**SNRNP200, U5 small nuclear ribonucleoprotein 200 kDa helicase in Sus scrofa [K9J4V0]**

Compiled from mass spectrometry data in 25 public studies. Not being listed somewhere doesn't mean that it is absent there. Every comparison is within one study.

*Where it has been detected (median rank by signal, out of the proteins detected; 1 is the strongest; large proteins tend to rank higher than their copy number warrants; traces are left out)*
granulosa cells [#100 of 3700 (2 studies, 63 to 140)]
anterior pituitary cells [#280 of 6400 (1 study)]
endometrium [#330 of 5100 (1 study)]
peripheral blood mononuclear cells [#290 of 2800 (1 study)]
pancreatic ductal organoids [#730 of 8300 (1 study)]
airway leukocytes [#400 of 2400 (1 study)]
lung lower lobe [#520 of 3200 (1 study)]
lung upper lobe [#500 of 2900 (1 study)]
IPEC-J2 cells (Sus scrofa with Salmonella enterica) [#510 of 2100 (1 study)]
kidney [#780 of 3300 (1 study)]
IPEC-J2 cells [#670 of 2000 (1 study)]
lung [#1000 of 4200 (2 studies, 620 to 1400)]
ileum [#900 of 3300 (1 study)]
cecum [#980 of 3500 (1 study)]
jejunum [#990 of 3500 (1 study)]
pancreas [#1600 of 6500 (2 studies, 1500 to 1600)]
pituitary gland [#1600 of 6400 (1 study)]
distal colon [#1100 of 3200 (1 study)]
proximal colon [#1200 of 3500 (1 study)]
stomach pylorus [#1200 of 3000 (1 study)]
longissimus dorsi muscle [#1500 of 5100 (1 study)]
vocal fold [#890 of 1600 (1 study)]
artery [#1000 of 2100 (1 study)]
lung [#1600 of 4600 (1 study)]
jejunum (Sus scrofa domesticus with Porcine epidemic diarrhea virus) [#840 of 1300 (1 study)]
duodenum [#1400 of 3500 (1 study)]
jejunum [#870 of 1300 (1 study)]
liver [#1800 of 5600 (1 study)]
left atrium [#2000 of 5200 (1 study)]
stomach fundus [#1300 of 2400 (1 study)]
right atrium [#2000 of 5200 (1 study)]
breast [#1300 of 2200 (1 study)]
cerebral cortex [#1900 of 4600 (1 study)]
caudate nucleus [#2200 of 5100 (1 study)]
right ventricle [#2300 of 5000 (1 study)]
left ventricle [#2300 of 5000 (1 study)]
heart left ventricle [#2300 of 3500 (1 study)]

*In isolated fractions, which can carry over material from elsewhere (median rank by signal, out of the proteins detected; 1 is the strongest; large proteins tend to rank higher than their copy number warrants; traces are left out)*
liver, microsomes [#470 of 1600 (1 study)]

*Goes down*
longissimus dorsi muscle of large-body Lijiang pigs; 6 months vs 0 months old, large-body Lijiang pigs: 1.9× (n=3)
longissimus dorsi muscle of small-body Lijiang pigs; 6 months vs 0 months old, small-body Lijiang pigs: 1.6× (n=3)